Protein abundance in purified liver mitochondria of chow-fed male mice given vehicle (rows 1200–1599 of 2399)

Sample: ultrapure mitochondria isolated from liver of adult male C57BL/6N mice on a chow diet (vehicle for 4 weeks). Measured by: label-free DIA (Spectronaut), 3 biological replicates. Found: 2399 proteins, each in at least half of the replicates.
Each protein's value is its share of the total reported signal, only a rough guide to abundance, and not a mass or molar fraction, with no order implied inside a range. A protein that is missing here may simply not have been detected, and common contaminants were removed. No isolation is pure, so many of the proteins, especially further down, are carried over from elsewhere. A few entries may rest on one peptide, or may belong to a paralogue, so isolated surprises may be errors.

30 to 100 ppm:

| gene | protein |
| --- | --- |
| 0610012G03Rik | RIKEN cDNA 0610012G03 gene |
| Aars2 | Alanine--tRNA ligase, mitochondrial |
| Abhd6 | Monoacylglycerol lipase ABHD6 |
| Acnat2 | Acyl-coenzyme A amino acid N-acyltransferase 2 |
| Acsl4 | Long-chain-fatty-acid--CoA ligase 4 |
| Actr3 | Actin-related protein 3 |
| Agmo | Alkylglycerol monooxygenase |
| Agpat3 | 1-acyl-sn-glycerol-3-phosphate acyltransferase gamma |
| Agps | Alkyldihydroxyacetonephosphate synthase, peroxisomal |
| Alas2 | 5-aminolevulinate synthase, erythroid-specific, mitochondrial |
| Ambp | Protein AMBP |
| Amfr | E3 ubiquitin-protein ligase AMFR |
| Anxa7 | Annexin A7 |
| Ap2m1 | AP-2 complex subunit mu |
| Ap2s1 | AP-2 complex subunit sigma |
| Apoc3 | Apolipoprotein C-III |
| Arf3/Arf1 | ADP-ribosylation factor 3 |
| Arf4 | ADP-ribosylation factor 4 |
| Arl6ip5 | PRA1 family protein 3 |
| Armc1 | Armadillo repeat-containing protein 1 |
| Armc10 | Armadillo repeat-containing protein 10 |
| Arpc4 | Actin-related protein 2/3 complex subunit 4 |
| Arpc5l | Actin-related protein 2/3 complex subunit 5-like protein |
| Arsb | Arylsulfatase B |
| Atox1 | Copper transport protein ATOX1 |
| Atpaf2 | ATP synthase mitochondrial F1 complex assembly factor 2 |
| Aup1 | Lipid droplet-regulating VLDL assembly factor AUP1 |
| Azgp1 | Zinc-alpha-2-glycoprotein |
| Bche | Cholinesterase |
| Bco2 | Carotenoid-cleaving dioxygenase, mitochondrial |
| Bet1 | BET1 homolog |
| Blvrb | Flavin reductase (NADPH) |
| Bnip3 | BCL2/adenovirus E1B 19 kDa protein-interacting protein 3 |
| Bpnt1 | 3'(2'),5'-bisphosphate nucleotidase 1 |
| Btd | Biotinidase |
| C8g | Complement component C8 gamma chain |
| Ca14 | Carbonic anhydrase 14 |
| Cars2 | Probable cysteine--tRNA ligase, mitochondrial |
| Ccs | Copper chaperone for superoxide dismutase |
| Cct2 | T-complex protein 1 subunit beta |
| Cct3 | T-complex protein 1 subunit gamma |
| Cct6a | T-complex protein 1 subunit zeta |
| Cd1d1 | Antigen-presenting glycoprotein CD1d1 |
| Cd68 | Macrosialin |
| Cd81 | CD81 antigen |
| Cdc42 | Cell division control protein 42 homolog |
| Cdipt | CDP-diacylglycerol--inositol 3-phosphatidyltransferase |
| Chp1 | Calcineurin B homologous protein 1 |
| Clcc1 | Chloride channel CLIC-like protein 1 |
| Clec4f | C-type lectin domain family 4 member F |
| Clptm1 | Putative lipid scramblase CLPTM1 |
| Clu | Clusterin |
| Cmc2 | COX assembly mitochondrial protein 2 homolog |
| Cmpk1 | UMP-CMP kinase |
| Cnn3 | Calponin-3 |
| Cox16 | Cytochrome c oxidase assembly protein COX16 homolog, mitochondrial |
| Cp | Ceruloplasmin |
| Cyp2b9 | Cytochrome P450 2B9 |
| Cyp4a10 | Cytochrome P450 4A10 |
| Dgat1 | Diacylglycerol O-acyltransferase 1 |
| Dhcr24 | Delta(24)-sterol reductase |
| Dmac2l | ATP synthase subunit s, mitochondrial |
| Dnaja2 | DnaJ homolog subfamily A member 2 |
| Dnajb12 | DnaJ homolog subfamily B member 12 |
| Dpm1 | Dolichol-phosphate mannosyltransferase subunit 1 |
| Dpm3 | Dolichol-phosphate mannosyltransferase subunit 3 |
| Dpp4 | Dipeptidyl peptidase 4 |
| Dtymk | Thymidylate kinase |
| Ears2 | Nondiscriminating glutamyl-tRNA synthetase EARS2, mitochondrial |
| Ebpl | Emopamil-binding protein-like |
| Eef1b | Elongation factor 1-beta |
| Eef1d | Elongation factor 1-delta |
| Eif4a1 | Eukaryotic initiation factor 4A-I |
| Emc10 | ER membrane protein complex subunit 10 |
| Emc3 | ER membrane protein complex subunit 3 |
| Emc6 | ER membrane protein complex subunit 6 |
| Ergic1 | Endoplasmic reticulum-Golgi intermediate compartment protein 1 |
| Ermp1 | Endoplasmic reticulum metallopeptidase 1 |
| Ero1a | ERO1-like protein alpha |
| Ero1b | ERO1-like protein beta |
| Eva1a | Protein eva-1 homolog A |
| F2 | Prothrombin |
| Fars2 | Phenylalanine--tRNA ligase, mitochondrial |
| Fkbp3 | Peptidyl-prolyl cis-trans isomerase FKBP3 |
| Fmc1 | Protein FMC1 homolog |
| Fmo4 | Dimethylaniline monooxygenase [N-oxide-forming] 4 |
| Frrs1 | Ferric-chelate reductase 1 |
| Ftcd | Formimidoyltransferase-cyclodeaminase |
| Fth1 | Ferritin heavy chain |
| Gatb | Glutamyl-tRNA(Gln) amidotransferase subunit B, mitochondrial |
| Glb1 | Beta-galactosidase |
| Glo1 | Lactoylglutathione lyase |
| Gltpd2 | Glycolipid transfer protein domain-containing protein 2 |
| Gm17949 | Nucleoside-diphosphate kinase |
| Gnb2 | Guanine nucleotide-binding protein G(I)/G(S)/G(T) subunit beta-2 |
| Gng12 | Guanine nucleotide-binding protein G(I)/G(S)/G(O) subunit gamma-12 |
| Gnpat | Dihydroxyacetone phosphate acyltransferase |
| Gns | N-acetylglucosamine-6-sulfatase |
| Gpld1 | Glycosyl-phosphatidylinositol-specific phospholipase D |
| Grsf1 | G-rich sequence factor 1 |
| Guf1 | Translation factor Guf1, mitochondrial |
| H1-2/H1-3 | Histone H1.2 |
| H2-K1 | H-2 class I histocompatibility antigen, K-B alpha chain |
| Hax1 | HCLS1-associated protein X-1 |
| Hdlbp | Vigilin |
| Hexb | Beta-hexosaminidase subunit beta |
| Hgsnat | Heparan-alpha-glucosaminide N-acetyltransferase |
| Hmox2 | Heme oxygenase 2 |
| Hscb | Iron-sulfur cluster co-chaperone protein HscB |
| Hsd17b6 | 17-beta-hydroxysteroid dehydrogenase type 6 |
| Hsd17b7 | 3-keto-steroid reductase/17-beta-hydroxysteroid dehydrogenase 7 |
| Ifitm3 | Interferon-induced transmembrane protein 3 |
| Igtp | Immunity-related GTPase family M protein 3 |
| Inmt | Indolethylamine N-methyltransferase |
| Isoc1 | Isochorismatase domain-containing protein 1 |
| Itga1 | Integrin alpha-1 |
| Lamtor1 | Ragulator complex protein LAMTOR1 |
| Lamtor5 | Ragulator complex protein LAMTOR5 |
| Lasp1 | LIM and SH3 domain protein 1 |
| Lclat1 | Lysocardiolipin acyltransferase 1 |
| Lcp1 | Plastin-2 |
| Ldah | Lipid droplet-associated hydrolase |
| Lgals3bp | Galectin-3-binding protein |
| Lgmn | Legumain |
| Lsr | Lipolysis-stimulated lipoprotein receptor |
| Lyplal1 | Lysophospholipase-like protein 1 |
| Marchf5 | E3 ubiquitin-protein ligase MARCHF5 |
| Mcu | Calcium uniporter protein, mitochondrial |
| Mesd | LRP chaperone MESD |
| Mfn1 | Mitofusin-1 |
| Mgst3 | Glutathione S-transferase 3, mitochondrial |
| Mpv17 | Mitochondrial inner membrane protein Mpv17 |
| Mrpl16 | Large ribosomal subunit protein uL16m |
| Mrpl20 | Large ribosomal subunit protein bL20m |
| Mrpl23 | Large ribosomal subunit protein uL23m |
| Mrpl33 | Large ribosomal subunit protein bL33m |
| Mrpl48 | 39S ribosomal protein L48, mitochondrial |
| Mrpl49 | Large ribosomal subunit protein mL49 |
| Mrpl54 | Large ribosomal subunit protein mL54 |
| Mrps14 | Small ribosomal subunit protein uS14m |
| Mrps17 | Small ribosomal subunit protein uS17m |
| Mrps18b | Small ribosomal subunit protein mS40 |
| Mrps24 | Small ribosomal subunit protein uS3m |
| Msmo1 | Methylsterol monooxygenase 1 |
| Msrb2 | Methionine-R-sulfoxide reductase B2, mitochondrial |
| Mtif3 | Translation initiation factor IF-3, mitochondrial |
| Mtnd1 | NADH-ubiquinone oxidoreductase chain 1 |
| Mtpap | Poly(A) RNA polymerase, mitochondrial |
| Myh1 | Myosin-1 |
| Myo1b | Unconventional myosin-Ib |
| Naglu | Alpha-N-acetylglucosaminidase |
| Napa | Alpha-soluble NSF attachment protein |
| Napsa | Napsin-A |
| Nat8 | N-acetyltransferase 8 |
| Ndufaf5 | Arginine-hydroxylase NDUFAF5, mitochondrial |
| Ndufaf7 | Protein arginine methyltransferase NDUFAF7, mitochondrial |
| Npc1 | NPC intracellular cholesterol transporter 1 |
| Pabpc1 | Polyadenylate-binding protein 1 |
| Parl | Presenilin-associated rhomboid-like protein, mitochondrial |
| Pcbp2 | Poly(rC)-binding protein 2 |
| Pcyt2 | Ethanolamine-phosphate cytidylyltransferase |
| Pdf | Peptide deformylase, mitochondrial |
| Pet117 | Protein PET117 homolog, mitochondrial |
| Pex10 | Peroxisome biogenesis factor 10 |
| Pf4 | Platelet factor 4 |
| Pfn1 | Profilin-1 |
| Pgk1 | Phosphoglycerate kinase 1 |
| Pigr | Polymeric immunoglobulin receptor |
| Pik3c2a | Phosphatidylinositol 4-phosphate 3-kinase C2 domain-containing subunit alpha |
| Plbd2 | Putative phospholipase B-like 2 |
| Prdx2 | Peroxiredoxin-2 |
| Proc | Vitamin K-dependent protein C |
| Psma5 | Proteasome subunit alpha type-5 |
| Ptcd2 | Pentatricopeptide repeat-containing protein 2, mitochondrial |
| Pyroxd2 | Pyridine nucleotide-disulfide oxidoreductase domain-containing protein 2 |
| Q8WUR0 | Protein C19orf12 homolog |
| Q91WE4 | UPF0729 protein C18orf32 homolog |
| Q9CYS6 | Uncharacterized protein C2orf72 homolog |
| Qrsl1 | Glutamyl-tRNA(Gln) amidotransferase subunit A, mitochondrial |
| Rab21 | Ras-related protein Rab-21 |
| Rab6a | Ras-related protein Rab-6A |
| Rab8a | Ras-related protein Rab-8A |
| Rab9a | Ras-related protein Rab-9A |
| Rap1a | Ras-related protein Rap-1A |
| Rdh16f2 | Cis-retinol/3alpha hydroxysterol short-chain dehydrogenase-like protein |
| Rer1 | Protein RER1 |
| Retsat | All-trans-retinol 13,14-reductase |
| Rnaset2a/Rnaset2b | Ribonuclease T2-A |
| Rps13 | Small ribosomal subunit protein uS15 |
| Rps19 | Small ribosomal subunit protein eS19 |
| Rps20 | Small ribosomal subunit protein uS10 |
| Rps28 | Small ribosomal subunit protein eS28 |
| Rps3a | Small ribosomal subunit protein eS1 |
| Rps6 | Small ribosomal subunit protein eS6 |
| Rps9 | Small ribosomal subunit protein uS4 |
| Rtn3 | Reticulon-3 |
| Sc5d | Lathosterol oxidase |
| Sdhaf1 | Succinate dehydrogenase assembly factor 1, mitochondrial |
| Sdr39u1 | Epimerase family protein SDR39U1 |
| Sds | L-serine dehydratase/L-threonine deaminase |
| Selenof | Selenoprotein F |
| Sephs2 | Selenide, water dikinase 2 |
| Sigmar1 | Sigma non-opioid intracellular receptor 1 |
| Slc10a5 | Sodium/bile acid cotransporter 5 |
| Slc22a1 | Solute carrier family 22 member 1 |
| Slc25a4 | ADP/ATP translocase 1 |
| Slc25a44 | Solute carrier family 25 member 44 |
| Slc29a1 | Equilibrative nucleoside transporter 1 |
| Slc30a9 | Proton-coupled zinc antiporter SLC30A9, mitochondrial |
| Slc6a12 | Sodium- and chloride-dependent betaine transporter |
| Slco2b1 | Solute carrier organic anion transporter family member 2B1 |
| Snx2 | Sorting nexin-2 |
| Snx9 | Sorting nexin-9 |
| Stard10 | START domain-containing protein 10 |
| Sult1a1 | Sulfotransferase 1A1 |
| Tango2 | Transport and Golgi organization 2 homolog |
| Tapbp | Tapasin |
| Tcirg1 | V-type proton ATPase subunit a |
| Thbs1 | Thrombospondin-1 |
| Timm23 | Mitochondrial import inner membrane translocase subunit Tim23 |
| Timm29 | Mitochondrial import inner membrane translocase subunit Tim29 |
| Tkfc | Triokinase/FMN cyclase |
| Tkt | Transketolase |
| Tln1 | Talin-1 |
| Tm9sf4 | Transmembrane 9 superfamily member 4 |
| Tmed7 | Transmembrane p24-trafficking protein 7 |
| Tmem126b | Complex I assembly factor TMEM126B, mitochondrial |
| Tmem141 | Transmembrane protein 141 |
| Tmem160 | Transmembrane protein 160 |
| Tmem33 | Transmembrane protein 33 |
| Tmem38b | Trimeric intracellular cation channel type B |
| Tmem70 | Transmembrane protein 70, mitochondrial |
| Tmpo | Lamina-associated polypeptide 2, isoforms beta/delta/epsilon/gamma |
| Tmx2 | Thioredoxin-related transmembrane protein 2 |
| Tomm6 | Mitochondrial import receptor subunit TOM6 homolog |
| Tram1 | Translocating chain-associated membrane protein 1 |
| Triap1 | TP53-regulated inhibitor of apoptosis 1 |
| Trmu | Mitochondrial tRNA-specific 2-thiouridylase 1 |
| Tspo | Translocator protein |
| Ttpa | Alpha-tocopherol transfer protein |
| Tuba1b/Tuba1a | Tubulin alpha-1B chain |
| Tubb4b | Tubulin beta-4B chain |
| Txndc15 | Thioredoxin domain-containing protein 15 |
| Ufsp2 | Ufm1-specific protease 2 |
| Uqcc2 | Ubiquinol-cytochrome c reductase complex assembly factor 2 |
| Uqcc3 | Ubiquinol-cytochrome-c reductase complex assembly factor 3 |
| Uqcc6 | Ubiquinol-cytochrome c reductase complex assembly factor 6 |
| Vars2 | Valine--tRNA ligase, mitochondrial |
| Vcp | Transitional endoplasmic reticulum ATPase |
| Yipf4 | Protein YIPF4 |
| Yipf5 | Protein YIPF5 |
| Ywhag | 14-3-3 protein gamma |
| Zmpste24 | CAAX prenyl protease 1 homolog |

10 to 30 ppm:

| gene | name |
| --- | --- |
| Abcd2 | ATP-binding cassette sub-family D member 2 |
| Acot9 | Acyl-coenzyme A thioesterase 9, mitochondrial |
| Acp1 | Low molecular weight phosphotyrosine protein phosphatase |
| Acta1 | Actin, alpha skeletal muscle |
| Adh5 | Alcohol dehydrogenase class-3 |
| Ado | 2-aminoethanethiol dioxygenase |
| Adpgk | ADP-dependent glucokinase |
| Aga | N(4)-(beta-N-acetylglucosaminyl)-L-asparaginase |
| Ahnak | AHNAK nucleoprotein (desmoyokin) |
| Alas1 | 5-aminolevulinate synthase, non-specific, mitochondrial |
| Aldh1a7 | Aldehyde dehydrogenase, cytosolic 1 |
| Aldh8a1 | 2-aminomuconic semialdehyde dehydrogenase |
| Amy1 | Alpha-amylase 1 |
| Anp32e | Acidic leucine-rich nuclear phosphoprotein 32 family member E |
| Anxa11 | Annexin A11 |
| Anxa5 | Annexin A5 |
| Ap2b1 | AP-2 complex subunit beta |
| Arl6ip1 | ADP-ribosylation factor-like protein 6-interacting protein 1 |
| Arl8a | ADP-ribosylation factor-like protein 8A |
| Arpc5 | Actin-related protein 2/3 complex subunit 5 |
| Atl2 | Atlastin-2 |
| Atp1b3 | Sodium/potassium-transporting ATPase subunit beta-3 |
| Atpaf1 | ATP synthase mitochondrial F1 complex assembly factor 1 |
| Bak1 | Bcl-2 homologous antagonist/killer |
| Bckdk | Branched-chain alpha-ketoacid dehydrogenase kinase |
| Bnip1 | Vesicle transport protein SEC20 |
| Bnip3l | BCL2/adenovirus E1B 19 kDa protein-interacting protein 3-like |
| C8a | Complement component C8 alpha chain |
| Ca5b | Carbonic anhydrase 5B, mitochondrial |
| Capza1 | F-actin-capping protein subunit alpha |
| Ccdc127 | Coiled-coil domain-containing protein 127 |
| Cct4 | T-complex protein 1 subunit delta |
| Cct8 | T-complex protein 1 subunit theta |
| Cfh | Complement factor H |
| Cfl1 | Cofilin-1 |
| Chchd6 | MICOS complex subunit Mic25 |
| Cnpy3 | Protein canopy homolog 3 |
| Coq8b | Atypical kinase COQ8B, mitochondrial |
| Cox19 | Cytochrome c oxidase assembly protein COX19 |
| Crls1 | Cardiolipin synthase (CMP-forming) |
| Cth | Cystathionine gamma-lyase |
| Cyb5r1 | NADH-cytochrome b5 reductase 1 |
| Cyp4a14 | Cytochrome P450 4A14 |
| Cyp4f13 | Cytochrome P450 CYP4F13 |
| Cyp4f15 | Cyp4f15 protein |
| Cyp7a1 | Cytochrome P450 7A1 |
| Dars2 | Aspartate--tRNA ligase, mitochondrial |
| Ddx3x | ATP-dependent RNA helicase DDX3X |
| Dhrs3 | Short-chain dehydrogenase/reductase 3 |
| Dut | Deoxyuridine 5'-triphosphate nucleotidohydrolase |
| Eef1g | Elongation factor 1-gamma |
| Eif5a | Eukaryotic translation initiation factor 5A-1 |
| Esd | S-formylglutathione hydrolase |
| Farsa | Phenylalanine--tRNA ligase alpha subunit |
| Fastkd2 | FAST kinase domain-containing protein 2, mitochondrial |
| Fetub | Fetuin-B |
| Flot1 | Flotillin-1 |
| Gars1 | Glycine--tRNA ligase |
| Gatc | Glutamyl-tRNA(Gln) amidotransferase subunit C, mitochondrial |
| Glmp | Glycosylated lysosomal membrane protein |
| Gna11/Gnaq/Gna14 | Guanine nucleotide-binding protein subunit alpha-11 |
| Gnai3 | Guanine nucleotide-binding protein G(i) subunit alpha-3 |
| Gpt | Alanine aminotransferase 1 |
| Gstt1 | Glutathione S-transferase theta-1 |
| Hamp2/Hamp | Hepcidin-2 |
| Hdhd2 | Haloacid dehalogenase-like hydrolase domain-containing protein 2 |
| Hexa | Beta-hexosaminidase subunit alpha |
| Hmox1 | Heme oxygenase 1 |
| Hnrnpa2b1 | Heterogeneous nuclear ribonucleoproteins A2/B1 |
| Hnrnpu | Heterogeneous nuclear ribonucleoprotein U |
| Hpx | Hemopexin |
| Hsp90aa1 | Heat shock protein HSP 90-alpha |
| Hspa13 | Heat shock 70 kDa protein 13 |
| Igkc | Immunoglobulin kappa constant |
| Iigp1 | Interferon-inducible GTPase 1 |
| Isca1 | Iron-sulfur cluster assembly 1 homolog, mitochondrial |
| Isg15 | Ubiquitin-like protein ISG15 |
| Itgb1 | Integrin beta-1 |
| Kdsr | 3-ketodihydrosphingosine reductase |
| Krtcap2 | Dolichyl-diphosphooligosaccharide--protein glycosyltransferase subunit KCP2 |
| Kyat3 | Kynurenine--oxoglutarate transaminase 3 |
| Lcat | Phosphatidylcholine-sterol acyltransferase |
| Lmf2 | Lipase maturation factor 2 |
| Lpgat1 | Acyl-CoA:lysophosphatidylglycerol acyltransferase 1 |
| Lyrm7 | Complex III assembly factor LYRM7 |
| Mpdu1 | Mannose-P-dolichol utilization defect 1 protein |
| Mrpl55 | Large ribosomal subunit protein mL55 |
| Mrps18c | Small ribosomal subunit protein bS18m |
| Msn | Moesin |
| mt-Co3 | Cytochrome c oxidase subunit 3 |
| Mul1 | Mitochondrial ubiquitin ligase activator of NFKB 1 |
| Nceh1 | Neutral cholesterol ester hydrolase 1 |
| Ncl | Nucleolin |
| Ndufaf6 | NADH dehydrogenase (ubiquinone) complex I, assembly factor 6 |
| Nsf | Vesicle-fusing ATPase |
| Oma1 | Metalloendopeptidase OMA1, mitochondrial |
| Oxld1 | Oxidoreductase-like domain-containing protein 1 |
| P2rx4 | P2X purinoceptor 4 |
| Pacsin3 | Protein kinase C and casein kinase II substrate protein 3 |
| Paics | Bifunctional phosphoribosylaminoimidazole carboxylase/phosphoribosylaminoimidazole succinocarboxamide synthetase |
| Paxip1 | PAX-interacting protein 1 |
| Pcbd1 | Pterin-4-alpha-carbinolamine dehydratase |
| Pdcd6 | Programmed cell death protein 6 |
| Pigs | GPI-anchor transamidase component PIGS |
| Pklr | Pyruvate kinase |
| Plch1 | 1-phosphatidylinositol 4,5-bisphosphate phosphodiesterase eta-1 |
| Pld3 | 5'-3' exonuclease PLD3 |
| Rab1b | Ras-related protein Rab-1B |
| Rab32 | Ras-related protein Rab-32 |
| Reep5 | Receptor expression-enhancing protein 5 |
| Rps11 | Small ribosomal subunit protein uS17 |
| Rps8 | Small ribosomal subunit protein eS8 |
| Rpsa | Small ribosomal subunit protein uS2 |
| Sel1l | Protein sel-1 homolog 1 |
| Serpinf2 | Alpha-2-antiplasmin |
| Sfxn3 | Sideroflexin-3 |
| Sgpp1 | Sphingosine-1-phosphate phosphatase 1 |
| Slc16a1 | Monocarboxylate transporter 1 |
| Slc25a17 | Peroxisomal membrane protein PMP34 |
| Slc25a51 | Mitochondrial nicotinamide adenine dinucleotide transporter SLC25A51 |
| Slc26a1 | Sulfate anion transporter 1 |
| Slc6a13 | Sodium- and chloride-dependent GABA transporter 2 |
| Smim26 | Gene model 561, (NCBI) |
| Sntb1 | Beta-1-syntrophin |
| Sptan1 | Spectrin alpha chain, non-erythrocytic 1 |
| Sri | Sorcin |
| Taldo1 | Transaldolase |
| Tcp1 | T-complex protein 1 subunit alpha |
| Tdrkh | Tudor and KH domain-containing protein |
| Tefm | Transcription elongation factor, mitochondrial |
| Tex264 | Testis-expressed protein 264 homolog |
| Tfb1m | Dimethyladenosine transferase 1, mitochondrial |
| Timm10b | Mitochondrial import inner membrane translocase subunit Tim10 B |
| Tk2 | Thymidine kinase 2, mitochondrial |
| Tm9sf2 | Transmembrane 9 superfamily member 2 |
| Tmem115 | Transmembrane protein 115 |
| Tmem177 | Transmembrane protein 177 |
| Tmem97 | Sigma intracellular receptor 2 |
| Tmsb4x | Thymosin beta-4 |
| Trnt1 | CCA tRNA nucleotidyltransferase 1, mitochondrial |
| Txnrd1 | Thioredoxin reductase 1, cytoplasmic |
| Ube2g2 | Ubiquitin-conjugating enzyme E2 G2 |
| Ufc1 | Ubiquitin-fold modifier-conjugating enzyme 1 |
| Uqcc1 | Ubiquinol-cytochrome c reductase complex assembly factor 1 |
| Vkorc1l1 | Vitamin K epoxide reductase complex subunit 1-like protein 1 |
| Vmp1 | Vacuole membrane protein 1 |
| Ybx1 | Y-box-binding protein 1 |